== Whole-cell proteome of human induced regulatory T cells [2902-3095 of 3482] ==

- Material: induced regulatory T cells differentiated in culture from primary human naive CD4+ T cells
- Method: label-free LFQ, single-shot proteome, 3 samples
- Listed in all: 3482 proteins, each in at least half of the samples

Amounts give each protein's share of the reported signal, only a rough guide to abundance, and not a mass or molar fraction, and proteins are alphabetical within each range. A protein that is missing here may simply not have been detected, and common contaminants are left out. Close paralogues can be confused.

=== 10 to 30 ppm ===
AARS2; ABAT; ACBD3; ADD2; AFAP1; AFG2A; AKAP17A; AMDHD2; AP1S1.
APOBEC3C; ARFGAP3; ARID3B; BAZ1A; BCKDHB; BCL2L13; BROX; CC2D1A; CCNDBP1.
CD28; CD40LG; CDKAL1; CEACAM1; CFAP20; CHID1; CHUK; CKAP4; CLPB.
CNOT2; COMMD9; CTDSPL2; DHX29; DNAJC11; DOK1; DYNLT1; ELOA; EPB41L2.
ERI3; EXOSC2; EXOSC5; FAF2; FBP1; FOXP1; GATD1; GCLC; GEMIN4.
GNG8; GNL2; GTF2E1; GTF3C5; H1-1; ICAM2; INTS13; IPO8; ISCU.
ITCH; KAT7; KIF21A; LCMT1; LUZP1; LZTFL1; MAP4K2; MAPKAPK3; MARCHF5.
MAZ; MED15; MGAT1; MMTAG2; MPP1; MPST; MRPL45; MRPL47; MRPS6.
NARS2; NCLN; NDC80; NDUFS8; NDUFV3; NIPBL; NME3; PAG1; PCF11.
PEX16; PHF6; PHYKPL; PIK3C2A; PLEKHA2; POGZ; PRCP; PREB; PREX1.
PUS7; PYHIN1; QKI; RAB22A/RAB31; RBM27; RBM6; RGS19; RIOX1; RIPK3.
RIPOR2; RNF2; RNGTT; RRP9; SCAF11; SCAF8; SIPA1; SLC25A40; SLC35E1.
SLC39A14; SLC7A5; SMAD4; SPOUT1; SPTLC2; SSU72; STRN4; STUB1; STX12.
STX7; STX8; SYPL1; TACC1; TBC1D22A; THNSL1; TIMM10B; TMCO1; TMEM11.
TMEM126A; TMEM70; TMX2; TOMM34; TRAFD1; TRIM33; TRIO; TRIP10; TTC4.
TUBB2B/TUBB2A; UBAP2; UBE2T; UBE4A; UBR5; URB1; USF1/USF2; UTP25; VAC14.
VPS35L; WDR74; WDR76; ZBTB7B; ZFHX4; ZNF787.

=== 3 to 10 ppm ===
AIDA; ANAPC7; ATF2/ATF7; BCL7A/BCL7B/BCL7C; CDK5; CHTF18; CLNS1A; DUS3L; EIF4E2; GTF3C3.
HACD3; HGH1; IBA57; IMP4; ITPR2; MAK16; MED17; MRPS12; MRPS2; MRPS35.
MSI2; NFKBIB; NKRF; PATL1; PDPR; PELO; PIK3C3; PLD3; PWP2; RABEP2.
RBM34; RCN1; SDCBP; SLC2A1; SLC44A2; SPEN; STAM; TCEAL3/TCEAL5/TCEAL6; TIMM29; TMBIM6.
TOE1; TRIAP1; UBP1; WDR26.